**Caenorhabditis elegans CELE_ZK742.3 (NADH:flavin oxidoreductase/NADH oxidase N-terminal domain-containing protein) [Q23090]**

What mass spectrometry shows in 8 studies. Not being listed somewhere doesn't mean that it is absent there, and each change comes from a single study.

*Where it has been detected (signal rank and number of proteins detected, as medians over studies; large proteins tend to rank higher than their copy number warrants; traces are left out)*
* whole organism — #1600 of 4400 (2 studies, 290 to 3000)
* whole body — #2700 of 5100 (3 studies, 1800 to 2900)
* young adult — #2900 of 4900 (1 study)

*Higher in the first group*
* L3 larvae (exiting dauer) vs dauer larvae, in whole daf-2(e1370) mutant Caenorhabditis elegans larvae: quantified only in L3 larva (n=3)

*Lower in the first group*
* day 6 vs day 0, wild type, in insoluble protein aggregates from Caenorhabditis elegans: 1.9-fold (n=3)
* adult day 12 vs adult day 2, both control RNAi, in whole adult Caenorhabditis elegans worms fed E. coli HT115: 3.4-fold (n=5)